vdac2 (Voltage-dependent anion-selective channel protein 2) in Xenopus tropicalis

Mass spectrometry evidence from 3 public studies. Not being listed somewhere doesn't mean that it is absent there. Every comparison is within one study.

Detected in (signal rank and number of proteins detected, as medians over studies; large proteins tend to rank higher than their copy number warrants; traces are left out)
- embryo	#120 of 1900 (1 study)
- toe tip	#140 of 2300 (1 study)
- toe tip with claw	#160 of 2100 (1 study)
- back skin	#160 of 2100 (1 study)

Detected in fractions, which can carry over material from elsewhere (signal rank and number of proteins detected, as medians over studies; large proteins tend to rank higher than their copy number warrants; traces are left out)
- skin, stratum corneum	#200 of 1200 (1 study)